# Sus scrofa SCAF11 – SR-related CTD associated factor 11 [A0A8D0M1D6]

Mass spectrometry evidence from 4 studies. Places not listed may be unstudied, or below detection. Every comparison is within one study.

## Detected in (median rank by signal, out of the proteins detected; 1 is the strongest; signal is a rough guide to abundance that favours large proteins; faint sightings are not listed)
* granulosa cells | rank 1600 of 4300 (1 study)
* pancreatic ductal organoids | rank 3300 of 8300 (1 study)
* anterior pituitary cells | rank 3900 of 6400 (1 study)
* pancreas | rank 4400 of 6900 (1 study)